Bos taurus RPL3L (Large ribosomal subunit protein uL3-like)

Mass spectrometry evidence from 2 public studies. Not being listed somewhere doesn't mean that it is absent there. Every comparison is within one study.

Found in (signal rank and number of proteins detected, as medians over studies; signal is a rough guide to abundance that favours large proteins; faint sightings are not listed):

• peripheral blood lymphocytes — #320 of 1900 (1 study)

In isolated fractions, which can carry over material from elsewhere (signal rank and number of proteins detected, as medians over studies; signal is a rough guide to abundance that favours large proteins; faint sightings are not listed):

• heart, mitochondria — #1000 of 3500 (1 study)

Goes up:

• pokeweed mitogen (48 h) vs unstimulated, in BNP immune deviant cows [peripheral blood lymphocytes of cows whose calves had bovine neonatal pancytopenia (immune deviant phenotype)]: 2.5× (n=2)